dAMP

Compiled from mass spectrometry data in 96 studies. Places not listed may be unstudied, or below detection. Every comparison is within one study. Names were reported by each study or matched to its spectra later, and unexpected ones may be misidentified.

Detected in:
- infected red blood cells (Plasmodium falciparum with Homo sapiens): 11 studies
- lung (Mus musculus): 3 studies
- cecal contents (Mus musculus): 3 studies
- blood plasma (Mus musculus): 3 studies
- spleen (Mus musculus): 3 studies
- bone marrow-derived macrophages (Mus musculus): 3 studies
- liver (Mus musculus): 3 studies
- cultured cells (Escherichia coli): 2 studies
- blood plasma (Homo sapiens): 2 studies
- cerebrospinal fluid (Homo sapiens): 2 studies
- feces (Homo sapiens): 2 studies
- A375 cells (Homo sapiens): 2 studies
- blood serum (Homo sapiens): 2 studies
- heart (Mus musculus): 2 studies
- right ventricle (Rattus norvegicus): 2 studies
- cultured cells (Saccharomyces cerevisiae): 2 studies
- MDCK cells (Canis lupus familiaris): 1 study
- mother bulb (Corydalis yanhusuo): 1 study
- son bulb (Corydalis yanhusuo): 1 study
- larva (Danio rerio): 1 study
- fruit (Eriobotrya japonica): 1 study
- RKO cells (Homo sapiens): 1 study
- pancreas (Homo sapiens): 1 study
- keratinocytes (Homo sapiens): 1 study
- liver (Homo sapiens): 1 study
- OVCAR-8 cells (Homo sapiens): 1 study
- NCI/ADR-RES cells (Homo sapiens): 1 study
- red blood cells (Homo sapiens): 1 study
- urine (Homo sapiens): 1 study
- induced neurons (Homo sapiens): 1 study
- U2OS cells (Homo sapiens): 1 study
- BT-474 cells (Homo sapiens): 1 study
- xenograft tumor (Homo sapiens with Mus musculus): 1 study
- MDA-MB-453 cells (Homo sapiens): 1 study
- MIA PaCa-2 cells (Homo sapiens): 1 study
- blood (Homo sapiens): 1 study
- A375-VR cells (Homo sapiens): 1 study
- A-498 cells (Homo sapiens): 1 study
- UMRC-2 cells (Homo sapiens): 1 study
- UMRC-6 cells (Homo sapiens): 1 study
- neural progenitor cells (Homo sapiens): 1 study
- iPSC-derived forebrain neurons (Homo sapiens): 1 study
- 143B cells (Homo sapiens with Saccharomyces cerevisiae): 1 study
- MDA-MB-231 cells (Homo sapiens): 1 study
- MDS-L cells (Homo sapiens): 1 study
- small intestine contents (Mus musculus): 1 study
- cecal contents (Mus musculus with Bacteroides thetaiotaomicron with Collinsella aerofaciens with Eubacterium rectale with Parabacteroides distasonis with Edwardsiella tarda): 1 study
- cecal contents (Mus musculus with Bacteroides thetaiotaomicron with Collinsella aerofaciens with Eubacterium rectale with Parabacteroides distasonis with Edwardsiella tarda with Clostridium sporogenes): 1 study
- peritoneal macrophages (Mus musculus): 1 study
- stress erythroid progenitors (Mus musculus): 1 study
- red blood cells (Mus musculus): 1 study
- feces (Mus musculus): 1 study
- colon (Mus musculus): 1 study
- skeletal muscle (upper arm) (Mus musculus): 1 study
- hematopoietic stem and progenitor cells (Mus musculus): 1 study
- tumor-infiltrating neutrophils (Mus musculus): 1 study
- cerebral cortex (Mus musculus): 1 study
- spleen B cells (Mus musculus): 1 study
- hypothalamus neurons (Mus musculus): 1 study
- CD8+ T cells (Mus musculus): 1 study
- kidney (Mus musculus): 1 study
- blood serum (Mus musculus): 1 study
- cultured kidney cells (Mus musculus): 1 study
- fetal brain (Mus musculus): 1 study
- fetal heart (Mus musculus): 1 study
- fetal liver (Mus musculus): 1 study
- placenta (Mus musculus): 1 study
- cecum (Mus musculus): 1 study
- frontal cortex (Mus musculus): 1 study
- colon mucosa (Mus musculus): 1 study
- extraocular muscle (Mus musculus): 1 study
- CAR-T cells (Mus musculus): 1 study
- thymus (Mus musculus): 1 study
- tongue (Mus musculus): 1 study
- cortex (Mus musculus): 1 study
- hippocampus (Mus musculus): 1 study
- proximal small intestine contents (Mus musculus): 1 study
- mid small intestine contents (Mus musculus): 1 study
- distal small intestine contents (Mus musculus): 1 study
- colon contents (Mus musculus): 1 study
- bone marrow-derived macrophages (Mus musculus with Escherichia coli): 1 study
- extensor digitorum longus muscle (Mus musculus): 1 study
- soleus muscle (Mus musculus): 1 study
- lung tumor-derived cell lines (Mus musculus): 1 study
- T cells (Mus musculus): 1 study
- skeletal muscle (Mus musculus): 1 study
- rumen fluid (Ovis aries): 1 study
- gill (Palaemon serratus): 1 study
- gonad (Palaemon serratus): 1 study
- hepatopancreas (Palaemon serratus): 1 study
- infected red blood cells (Plasmodium falciparum): 1 study
- cultured cells (Porphyromonas gingivalis): 1 study
- liver (Rattus norvegicus): 1 study
- cultured cells (Salmonella enterica): 1 study
- cultured cells (Vibrio cholerae): 1 study
- gut (microbial community with Mus musculus): 1 study
- small intestine contents (microbial community with Mus musculus): 1 study
- feces (microbial community with Mus musculus): 1 study
- cecal microbiota (microbial community): 1 study

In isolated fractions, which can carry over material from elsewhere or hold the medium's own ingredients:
- induced neural stem cells, culture medium (Homo sapiens): 1 study
- culture medium (Homo sapiens): 1 study

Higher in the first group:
- human A375 melanoma cells; ranolazine vs no ranolazine in vemurafenib-resistant cells: 1.8× (n=4)
- blood plasma of Malian individuals infected with Plasmodium falciparum; febrile malaria in transmission season vs asymptomatic infection at end of dry season: 3.9× (n=12)
- cecal contents of adult male Swiss Webster mice; six-member bacterial community vs germ-free: 15× (n=9)
- cecal contents of adult male Swiss Webster mice; conventional microbiota vs germ-free: 14× (n=3)
- heart of male C57BL/6NCrl mice; 24-month-old vs 3-month-old: 1.9× (n=7)
- trophozoite-stage Plasmodium falciparum-infected human red blood cells; atovaquone (10x IC50, 2.5 h) vs untreated, drug-sensitive D6 strain: 2.2× (n=3)
- magnetically enriched Plasmodium falciparum 3D7-infected human red blood cells in culture; MMV084978 (10x IC50, 2.5 h) vs untreated: 1.5× (n=6)
- MACS-purified trophozoite-stage Plasmodium falciparum-infected red blood cells from culture; CK-2-68 (10x IC50, 2.5 h) vs untreated: 2.2× (n=3)
- MACS-purified trophozoite-stage Plasmodium falciparum-infected red blood cells from culture; RYL-552 (10x IC50, 2.5 h) vs untreated: 1.7× (n=3)
- magnetically purified Plasmodium falciparum 3D7 trophozoite-infected human red blood cells vs uninfected human red blood cells; P. falciparum-infected vs uninfected red blood cells, both untreated: 12× (n=3, technical repeats)
- purified 3D7 Plasmodium falciparum-infected human red blood cells; halofuginone (10x IC50, 2.5 h) vs no drug: 2.1× (n=3)
- purified 3D7 Plasmodium falciparum-infected human red blood cells; MMV1081413 (10x IC50, 2.5 h) vs no drug: 2× (n=3)
- purified 3D7 Plasmodium falciparum-infected human red blood cells; MMV1091186 (10x IC50, 2.5 h) vs no drug: 1.5× (n=3)
- purified 3D7 Plasmodium falciparum-infected human red blood cells; MMV1578884 (10x IC50, 2.5 h) vs no drug: 1.7× (n=3)
- magnetically purified Plasmodium falciparum 3D7-infected red blood cells; atovaquone (10x IC50, 2.5 h) vs no drug: 1.6× (n=3)
- magnet-purified Plasmodium falciparum 3D7-infected human red blood cells; tadalafil analogue compound 33 (10x IC50, 2.5 h) vs DMSO: 2× (n=3, technical repeats)
- liver of adult male and female C57BL/6J mice; high-fat diet with 1.5% BHA vs high-fat diet alone: 2.1× (n=14)
- canine MDCK kidney cells; Exoc5 knockdown vs control: 1.6× (n=6)
- red blood cells of mice; 8 Gy irradiation vs not irradiated, after iron dextran infusion: 2.4× (n=5)
- right ventricular free wall of adult male rats; monocrotaline with vehicle vs control: 2× (n=10)
- son bulbs of field-grown Corydalis yanhusuo; maturity period vs expansion period: 2.2× (n=3)
- spleen of aged C57BL/6 mice; Berkeley sickle cell disease model vs wild type: 2.3× (n=8)

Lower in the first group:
- luminal contents of the cecum of C57BL/6 mice; amoxicillin vs vehicle: 6.3× (n=6)
- cecum tissue of 8-week-old female C57BL/6J mice; ampicillin vs vehicle, both with mock gavage: 2.7× (n=5)
- luminal contents of the distal small intestine of C57BL/6 mice; amoxicillin vs vehicle: 11× (n=6)
- gonads of adult male Palaemon serratus prawns vs gonads of adult female Palaemon serratus prawns; male vs female gonads: 3.1× (n=10)
- kidneys of newborn (P0) mice; prenatal rapamycin vs vehicle in Tsc1 knockout: 3.5× (n=5)
- liver of adult male and female C57BL/6J mice; high-fat diet vs normal chow diet: 1.8× (n=39)
- human MiaPaCa-2 pancreatic cancer cells; adaptation to 25 uM cystine for 4 weeks vs control: 1.7× (n=3)
- luminal contents of the mid small intestine of C57BL/6 mice; amoxicillin vs vehicle: 23× (n=6)
- right ventricular free wall of adult male rats; SC144 vs vehicle, both in monocrotaline rats: 1.9× (n=10)
- spleen of mice; 10 Gy irradiation vs not irradiated, both iron-infused: 2.9× (n=5)